clpX (ATP-dependent Clp protease ATP-binding subunit ClpX), Clostridioides difficile

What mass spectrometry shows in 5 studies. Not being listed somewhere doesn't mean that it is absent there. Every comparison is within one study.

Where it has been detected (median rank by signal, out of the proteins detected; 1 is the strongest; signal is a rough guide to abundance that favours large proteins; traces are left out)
* cultured cells (Clostridioides difficile with Agathobacter rectalis)	rank 160 of 1700 (1 study)
* cultured cells	rank 180 of 1600 (3 studies, 140 to 200)
* spores	rank 330 of 1100 (1 study)

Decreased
* co-culture with Bifidobacterium longum (separated by transwell membrane, 10 h) vs monoculture [Clostridioides difficile ATCC 9689 cells grown in RCM medium in a transwell bottom chamber]: 1.6x (n=4)